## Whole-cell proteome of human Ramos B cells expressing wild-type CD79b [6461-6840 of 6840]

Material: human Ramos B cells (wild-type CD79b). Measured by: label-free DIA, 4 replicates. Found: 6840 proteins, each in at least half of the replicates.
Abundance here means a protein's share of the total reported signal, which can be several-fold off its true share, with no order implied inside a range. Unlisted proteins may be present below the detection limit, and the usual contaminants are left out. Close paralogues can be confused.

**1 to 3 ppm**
- AAK1 – AP2 associated kinase 1
- ACTR6 – Actin-related protein 6
- ADAT1 – tRNA-specific adenosine deaminase 1
- ARHGEF39 – Rho guanine nucleotide exchange factor 39
- ATG16L2 – Protein Atg16l2
- B4GALT5 – Beta-1,4-galactosyltransferase 5
- CAPN15 – Calpain-15
- CCDC77 – Coiled-coil domain-containing protein 77
- CCT6B – T-complex protein 1 subunit zeta-2
- CEP63 – Centrosomal protein of 63 kDa
- CHPF – Chondroitin sulfate synthase 2
- DAPK3 – Death-associated protein kinase 3
- DLG4 – Disks large homolog 4
- DOLPP1 – Dolichyldiphosphatase 1
- E4F1 – Transcription factor E4F1
- EPM2A – Laforin
- FAM177A1 – Protein FAM177A1
- FAM204A – Protein FAM204A
- FAS – Tumor necrosis factor receptor superfamily member 6
- FBXL15 – F-box/LRR-repeat protein 15
- FKBP14 – Peptidyl-prolyl cis-trans isomerase FKBP14
- FSAF1 – 40S small subunit processome assembly factor 1
- G6PC3 – Glucose-6-phosphatase 3
- GASK1B – Golgi-associated kinase 1B
- GCH1 – GTP cyclohydrolase 1
- GCNT1 – Beta-1,3-galactosyl-O-glycosyl-glycoprotein beta-1,6-N-acetylglucosaminyltransferase
- GET1-SH3BGR – Guided entry of tail-anchored proteins factor 1
- HPGDS – Hematopoietic prostaglandin D synthase
- HROB – Homologous recombination OB-fold protein
- IMPA2 – Inositol monophosphatase 2
- ITPKC – Inositol-trisphosphate 3-kinase C
- KCNN4 – Intermediate conductance calcium-activated potassium channel protein 4
- KCTD3 – BTB/POZ domain-containing protein KCTD3
- KIAA0319L – Dyslexia-associated protein KIAA0319-like protein
- KIAA0586 – Protein TALPID3
- KLHL12 – Kelch-like protein 12
- KLHL24 – Kelch-like protein 24
- LAX1 – Lymphocyte transmembrane adapter 1
- LDLRAP1 – Low density lipoprotein receptor adapter protein 1
- LRRC58 – Leucine-rich repeat-containing protein 58
- MBD4 – Methyl-CpG-binding domain protein 4
- MGA – MAX dimerization protein MGA
- MOCS3 – Adenylyltransferase and sulfurtransferase MOCS3
- MPHOSPH8 – M-phase phosphoprotein 8
- MTFR1 – Mitochondrial fission regulator 1
- MTMR3 – Phosphatidylinositol-3,5-bisphosphate 3-phosphatase MTMR3
- NAA80 – N-alpha-acetyltransferase 80
- PANX1 – Pannexin-1
- PIP4P2 – Type 2 phosphatidylinositol 4,5-bisphosphate 4-phosphatase
- PNPLA4 – Patatin-like phospholipase domain-containing protein 4
- PRDM15 – PR domain zinc finger protein 15
- PTGR3 – Prostaglandin reductase 3
- RAD9A – Cell cycle checkpoint control protein RAD9A
- RALGAPA2 – Ral GTPase-activating protein subunit alpha-2
- RAPGEF5 – Rap guanine nucleotide exchange factor 5
- RBBP8 – DNA endonuclease RBBP8
- RBM23 – Probable RNA-binding protein 23
- RCBTB1 – RCC1 and BTB domain-containing protein 1
- RELT – Tumor necrosis factor receptor superfamily member 19L
- RFXAP – Regulatory factor X-associated protein
- RIMS3 – Regulating synaptic membrane exocytosis protein 3
- RLIM – E3 ubiquitin-protein ligase RLIM
- RMI1 – RecQ-mediated genome instability protein 1
- SCYL3 – Protein-associating with the carboxyl-terminal domain of ezrin
- SLC7A7 – Y+L amino acid transporter 1
- SMYD4 – Protein-lysine N-methyltransferase SMYD4
- SNAPC4 – snRNA-activating protein complex subunit 4
- SNX29 – Sorting nexin-29
- SOX12 – Transcription factor SOX-12
- SP4 – Transcription factor Sp4
- SUSD3 – Sushi domain-containing protein 3
- TAB3 – TGF-beta-activated kinase 1 and MAP3K7-binding protein 3
- TMEM167A – Protein kish-A
- TMEM39A – Transmembrane protein 39A
- TMPPE – Transmembrane protein with metallophosphoesterase domain
- TNFAIP3 – Tumor necrosis factor alpha-induced protein 3
- TNFRSF10A – Tumor necrosis factor receptor superfamily member 10A
- TOR4A – Torsin-4A
- TPRN – Taperin
- TRIM24 – Transcription intermediary factor 1-alpha
- TRIM8 – E3 ubiquitin-protein ligase TRIM8
- TRMT2B – tRNA (uracil-5-)-methyltransferase homolog B
- TXNDC11 – Thioredoxin domain-containing protein 11
- URB1 – Nucleolar pre-ribosomal-associated protein 1
- VMA21 – Vacuolar ATPase assembly integral membrane protein VMA21
- VPS54 – Vacuolar protein sorting-associated protein 54
- WHR1 – Winged helix repair factor 1
- ZBTB12 – Zinc finger and BTB domain-containing protein 12
- ZMYM1 – Zinc finger MYM-type protein 1
- ZNF250 – Zinc finger protein 250
- ZSWIM3 – Zinc finger SWIM domain-containing protein 3

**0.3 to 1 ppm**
- AASDH – Beta-alanine-activating enzyme
- ABCC5 – ATP-binding cassette sub-family C member 5
- ABHD18 – Protein ABHD18
- ABHD4 – (Lyso)-N-acylphosphatidylethanolamine lipase
- ACE – Angiotensin-converting enzyme
- ADCY3 – Adenylate cyclase type 3
- AFF3 – AF4/FMR2 family member 3
- AHDC1 – Transcription factor Gibbin
- AKTIP – AKT-interacting protein
- ALG8 – Dolichyl pyrophosphate Glc1Man9GlcNAc2 alpha-1,3-glucosyltransferase
- AMD1 – S-adenosylmethionine decarboxylase proenzyme
- ANKHD1-EIF4EBP3 – ANKHD1-EIF4EBP3 readthrough
- ANKIB1 – Ankyrin repeat and IBR domain-containing protein 1
- ANKRD11 – Ankyrin repeat domain-containing protein 11
- ANKRD12 – Ankyrin repeat domain-containing protein 12
- ANKRD39 – Ankyrin repeat domain-containing protein 39
- ANKS6 – Ankyrin repeat and SAM domain-containing protein 6
- ANO6 – Anoctamin-6
- AP1S3 – AP-1 complex subunit sigma-3
- AP3M2 – AP-3 complex subunit mu-2
- AP5B1 – AP-5 complex subunit beta-1
- ARHGAP12 – Rho GTPase-activating protein 12
- ARHGAP32 – Rho GTPase-activating protein 32
- ARRB1 – Beta-arrestin-1
- ASAP3 – Arf-GAP with SH3 domain, ANK repeat and PH domain-containing protein 3
- ASNSD1 – Asparagine synthetase domain-containing protein 1
- ATG4A – Cysteine protease ATG4A
- ATG4C – Cysteine protease ATG4C
- B4GAT1 – Beta-1,4-glucuronyltransferase 1
- BCHE – Cholinesterase
- BICRAL – BRD4-interacting chromatin-remodeling complex-associated protein-like
- BIN2 – Bridging integrator 2
- BTD – Biotinidase
- BTG1 – Protein BTG1
- BTN3A1 – Butyrophilin subfamily 3 member A1
- C1GALT1 – Glycoprotein-N-acetylgalactosamine 3-beta-galactosyltransferase 1
- CAMP – Cathelicidin antimicrobial peptide
- CASK – Peripheral plasma membrane protein CASK
- CCDC126 – Coiled-coil domain-containing protein 126
- CCDC138 – Coiled-coil domain-containing protein 138
- CCDC28A – Coiled-coil domain-containing protein 28A
- CDC25C – M-phase inducer phosphatase 3
- CDKN1B – Cyclin-dependent kinase inhibitor 1B
- CMSS1 – Protein CMSS1
- CMTR2 – Cap-specific mRNA (nucleoside-2'-O-)-methyltransferase 2
- COP1 – E3 ubiquitin-protein ligase COP1
- CSDC2 – Cold shock domain-containing protein C2
- CSNK1E – Casein kinase I isoform epsilon
- CYBB – NADPH oxidase 2
- DALRD3 – DALR anticodon-binding domain-containing protein 3
- DCLRE1B – 5' exonuclease Apollo
- DCTN5 – Dynactin subunit 5
- DENND3 – DENN domain containing 3
- DGKQ – Diacylglycerol kinase theta
- DNAJB4 – DnaJ homolog subfamily B member 4
- DNTTIP2 – Deoxynucleotidyltransferase terminal-interacting protein 2
- DTWD2 – tRNA-uridine aminocarboxypropyltransferase 2
- DYNC2LI1 – Cytoplasmic dynein 2 light intermediate chain 1
- E2F2 – Transcription factor E2F2
- E2F8 – Transcription factor E2F8
- EID1 – EP300-interacting inhibitor of differentiation 1
- EIF2AK1 – Eukaryotic translation initiation factor 2-alpha kinase 1
- FAM3A – Protein FAM3A
- FANCG – Fanconi anemia group G protein
- FBXL6 – F-box/LRR-repeat protein 6
- FBXO41 – F-box only protein 41
- FBXW2 – F-box/WD repeat-containing protein 2
- FEM1A – Protein fem-1 homolog A
- FGD5 – FYVE, RhoGEF and PH domain-containing protein 5
- FGR – Tyrosine-protein kinase Fgr
- FICD – Protein adenylyltransferase FICD
- FKBPL – FK506-binding protein-like
- FOXM1 – Forkhead box protein M1
- GAR1 – H/ACA ribonucleoprotein complex subunit 1
- GARRE1 – Granule associated Rac and RHOG effector protein 1
- GIMAP1 – GTPase IMAP family member 1
- GLYR1 – Cytokine-like nuclear factor N-PAC
- GOLGA1 – Golgin subfamily A member 1
- GTDC1 – tRNA-queuosine alpha-mannosyltransferase
- HABP4 – Intracellular hyaluronan-binding protein 4
- HEATR5A – HEAT repeat-containing protein 5A
- HELB – DNA helicase B
- HIVEP2 – Transcription factor HIVEP2
- HMGXB4 – HMG domain-containing protein 4
- HVCN1 – Voltage-gated hydrogen channel 1
- IFIT2 – Interferon-induced protein with tetratricopeptide repeats 2
- IFT74 – Intraflagellar transport protein 74 homolog
- ING2 – Inhibitor of growth protein 2
- INPP5F – Phosphatidylinositide phosphatase SAC2
- IRF9 – Interferon regulatory factor 9
- ITGB1BP1 – Integrin beta-1-binding protein 1
- ITGB3BP – Centromere protein R
- ITPRID2 – Protein ITPRID2
- KATNBL1 – KATNB1-like protein 1
- KBTBD6 – Kelch repeat and BTB domain-containing protein 6
- KDM5A – Lysine-specific demethylase 5A
- KIF1B – Kinesin family member 1B
- KLHL5 – Kelch-like protein 5
- KMT2B – Histone-lysine N-methyltransferase 2B
- L3MBTL2 – Lethal(3)malignant brain tumor-like protein 2
- LY9 – T-lymphocyte surface antigen Ly-9
- LYRM1 – LYR motif-containing protein 1
- LYRM2 – LYR motif-containing protein 2
- LZTS1 – Leucine zipper putative tumor suppressor 1
- MACROH2A1 – Core histone macro-H2A.1
- MAP9 – Microtubule-associated protein 9
- MCFD2 – Multiple coagulation factor deficiency protein 2
- METTL25 – Probable methyltransferase-like protein 25
- METTL4 – N(6)-adenine-specific methyltransferase METTL4
- MFNG – Beta-1,3-N-acetylglucosaminyltransferase manic fringe
- MFSD10 – Major facilitator superfamily domain-containing protein 10
- MGAT4B – Alpha-1,3-mannosyl-glycoprotein 4-beta-N-acetylglucosaminyltransferase B
- MGAT5 – Alpha-1,6-mannosylglycoprotein 6-beta-N-acetylglucosaminyltransferase A
- MIEF2 – Mitochondrial dynamics protein MID49
- MIER3 – Mesoderm induction early response protein 3
- MKRN1 – E3 ubiquitin-protein ligase makorin-1
- MPRIP – Myosin phosphatase Rho interacting protein
- MSANTD4 – Myb/SANT-like DNA-binding domain-containing protein 4
- MSL3 – MSL complex subunit 3
- MTBP – Mdm2-binding protein
- MTMR8 – Phosphatidylinositol-3,5-bisphosphate 3-phosphatase MTMR8
- MYORG – Myogenesis-regulating glycosidase
- NAPB – Beta-soluble NSF attachment protein
- NAPEPLD – N-acyl-phosphatidylethanolamine-hydrolyzing phospholipase D
- NDEL1 – Nuclear distribution protein nudE-like 1
- NINJ1 – Ninjurin-1
- NUDT6 – Nucleoside diphosphate-linked moiety X motif 6
- NVL – Nuclear valosin-containing protein-like
- ORAI2 – Protein orai-2
- OSBP2 – Oxysterol-binding protein 2
- OTUD7B – OTU domain-containing protein 7B
- OVCA2 – Esterase OVCA2
- PACS2 – Phosphofurin acidic cluster sorting protein 2
- PANK3 – Pantothenate kinase 3
- PARD6A – Partitioning defective 6 homolog alpha
- PAX5 – Paired box protein Pax-5
- PCDHGA11 – Protocadherin gamma-A11
- PHAF1 – Phagosome assembly factor 1
- PHC2 – Polyhomeotic-like protein 2
- PHF12 – PHD finger protein 12
- PHRF1 – PHD and RING finger domain-containing protein 1
- PIAS3 – E3 SUMO-protein ligase PIAS3
- PIGA – Phosphatidylinositol N-acetylglucosaminyltransferase subunit A
- PITPNM1 – Membrane-associated phosphatidylinositol transfer protein 1
- PLEKHA7 – Pleckstrin homology domain-containing family A member 7
- PLEKHG4 – Puratrophin-1
- PNPLA8 – Calcium-independent phospholipase A2-gamma
- POT1 – Protection of telomeres protein 1
- PPP1R3E – Protein phosphatase 1 regulatory subunit 3E
- PPP2R3B – Serine/threonine-protein phosphatase 2A regulatory subunit B'' subunit beta
- PPP3R1 – Calcineurin subunit B type 1
- PRDM2 – PR domain zinc finger protein 2
- PRIMPOL – DNA-directed primase/polymerase protein
- PRKAB2 – 5'-AMP-activated protein kinase subunit beta-2
- PRKCZ – Protein kinase C zeta type
- PROSER3 – Proline and serine rich 3
- QPCT – Glutaminyl-peptide cyclotransferase
- RAB11FIP4 – Rab11 family-interacting protein 4
- RAD54L – DNA repair and recombination protein RAD54-like
- RASSF6 – Ras association domain-containing protein 6
- RBM19 – Probable RNA-binding protein 19
- RBM4B – RNA-binding protein 4B
- RBMX2 – RNA-binding motif protein, X-linked 2
- RC3H2 – Roquin-2
- RFX3 – Transcription factor RFX3
- RHOQ – Rho-related GTP-binding protein RhoQ
- RPS6KC1 – Ribosomal protein S6 kinase delta-1
- RRN3/RRN3P2 – RNA polymerase I-specific transcription initiation factor RRN3
- RUNDC1 – RUN domain-containing protein 1
- RWDD2A – RWD domain-containing protein 2A
- RWDD3 – RWD domain-containing protein 3
- RYBP – RING1 and YY1-binding protein
- SCAI – Protein SCAI
- SEMA4D – Semaphorin-4D
- SERF1A – Small EDRK-rich factor 1
- SFR1 – Swi5-dependent recombination DNA repair protein 1 homolog
- SHLD1 – Shieldin complex subunit 1
- SIMC1 – SUMO-interacting motif-containing protein 1
- SIN3B – Paired amphipathic helix protein Sin3b
- SKP2 – S-phase kinase-associated protein 2
- SLC12A9 – Solute carrier family 12 member 9
- SLC19A1 – Reduced folate transporter
- SLC27A1 – Long-chain fatty acid transport protein 1
- SLC35F5 – Solute carrier family 35 member F5
- SLC4A10 – Sodium-driven chloride bicarbonate exchanger
- SLC7A11 – Cystine/glutamate transporter
- SMIM8 – Small integral membrane protein 8
- SMUG1 – Single-strand selective monofunctional uracil DNA glycosylase
- SNRNP35 – U11/U12 small nuclear ribonucleoprotein 35 kDa protein
- SNX13 – Sorting nexin-13
- SNX22 – Sorting nexin-22
- SP110 – Sp110 nuclear body protein
- SPPL2A – Signal peptide peptidase-like 2A
- SRRD – SRR1-like protein
- SSBP3 – Single-stranded DNA-binding protein 3
- SSX2IP – Afadin- and alpha-actinin-binding protein
- STN1 – CST complex subunit STN1
- STX11 – Syntaxin-11
- STYX – Serine/threonine/tyrosine-interacting protein
- SUPT3H – Transcription initiation protein SPT3 homolog
- SUSD6 – Sushi domain-containing protein 6
- TAPT1 – Transmembrane anterior posterior transformation protein 1 homolog
- TASOR – Protein TASOR
- TEN1 – CST complex subunit TEN1
- TEP1 – Telomerase protein component 1
- TFDP3 – Transcription factor Dp family member 3
- TGDS – dTDP-D-glucose 4,6-dehydratase
- TINF2 – TERF1 interacting nuclear factor 2
- TLCD1 – TLC domain-containing protein 1
- TLR7 – Toll-like receptor 7
- TM7SF2 – Delta(14)-sterol reductase TM7SF2
- TMCO4 – Transmembrane and coiled-coil domain-containing protein 4
- TMCO6 – Transmembrane and coiled-coil domain-containing protein 6
- TMEM106C – Transmembrane protein 106C
- TMEM14B – Transmembrane protein 14B
- TMEM184C – Transmembrane protein 184C
- TMEM63B – Mechanosensitive cation channel TMEM63B
- TNFRSF13B – Tumor necrosis factor receptor superfamily member 13B
- TOM1L2 – TOM1-like protein 2
- TRAPPC14 – Trafficking protein particle complex subunit 14
- TRERF1 – Transcriptional-regulating factor 1
- TRIAP1 – TP53-regulated inhibitor of apoptosis 1
- TRIB3 – Tribbles homolog 3
- TRIM37 – E3 ubiquitin-protein ligase TRIM37
- TRIM72 – Tripartite motif-containing protein 72
- TRIO – Triple functional domain protein
- TRNAU1AP – tRNA selenocysteine 1-associated protein 1
- TRPM7 – Transient receptor potential cation channel subfamily M member 7
- TTC31 – Tetratricopeptide repeat protein 31
- TUBA1B – Tubulin alpha-1B chain
- TUBD1 – Tubulin delta chain
- UBE3B – Ubiquitin-protein ligase E3B
- UBR3 – E3 ubiquitin-protein ligase UBR3
- USP12 – Ubiquitin carboxyl-terminal hydrolase 12
- USP2 – Ubiquitin carboxyl-terminal hydrolase 2
- USP42 – Ubiquitin carboxyl-terminal hydrolase 42
- USP9Y – Ubiquitin carboxyl-terminal hydrolase 9Y
- VPS72 – Vacuolar protein sorting-associated protein 72 homolog
- WASHC3 – WASH complex subunit 3
- WDR20 – WD repeat-containing protein 20
- WDR75 – WD repeat-containing protein 75
- WDR89 – WD repeat-containing protein 89
- WIPF2 – WAS/WASL-interacting protein family member 2
- YAE1 – Protein YAE1 homolog
- ZDHHC6 – Palmitoyltransferase ZDHHC6
- ZER1 – Protein zer-1 homolog
- ZFP36L2 – mRNA decay activator protein ZFP36L2
- ZHX3 – Zinc fingers and homeoboxes protein 3
- ZNF184 – Zinc finger protein 184
- ZNF616 – Zinc finger protein 616
- ZNF639 – Zinc finger protein 639
- ZNF76 – Zinc finger protein 76
- ZNF771 – Zinc finger protein 771

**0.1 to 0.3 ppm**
- ADAM9 – Disintegrin and metalloproteinase domain-containing protein 9
- ARMC5 – Armadillo repeat-containing protein 5
- ASTE1 – Asteroid homolog 1
- BIRC5 – Baculoviral IAP repeat-containing protein 5
- BMS1 – Ribosome biogenesis protein BMS1 homolog
- C1orf174 – UPF0688 protein C1orf174
- CEP120 – Centrosomal protein of 120 kDa
- CHD6 – Chromodomain-helicase-DNA-binding protein 6
- CHPF2 – Chondroitin sulfate glucuronyltransferase
- DENND5A – DENN domain-containing protein 5A
- DIP2A – Disco-interacting protein 2 homolog A
- DXO – Decapping and exoribonuclease protein
- EPC1 – Enhancer of polycomb homolog 1
- ESCO2 – N-acetyltransferase ESCO2
- FEM1B – Protein fem-1 homolog B
- HSBP1 – Heat shock factor-binding protein 1
- HTD2 – Hydroxyacyl-thioester dehydratase type 2, mitochondrial
- ITM2B – Integral membrane protein 2B
- NLRP1 – NACHT, LRR and PYD domains-containing protein 1
- NOL4L – Nucleolar protein 4 like
- SLC35D1 – Nucleotide sugar transporter SLC35D1
- SPIN1 – Spindlin-1
- TLR10 – Toll-like receptor 10
- TMEM134 – Transmembrane protein 134
- UVSSA – UV-stimulated scaffold protein A
- ZBTB9 – Zinc finger and BTB domain-containing protein 9
- ZFP1 – Zinc finger protein 1 homolog
- ZMYM6 – Zinc finger MYM-type protein 6
- ZNF696 – Zinc finger protein 696
- ZSCAN25 – Zinc finger and SCAN domain-containing protein 25

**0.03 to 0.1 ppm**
- ATXN7L3 – Ataxin-7-like protein 3
- CTIF – CBP80/20-dependent translation initiation factor
- DEPDC1 – DEP domain-containing protein 1A
- SETD1B – Histone-lysine N-methyltransferase SETD1B
- SMIM11 – Small integral membrane protein 11
- TOMM6 – Mitochondrial import receptor subunit TOM6 homolog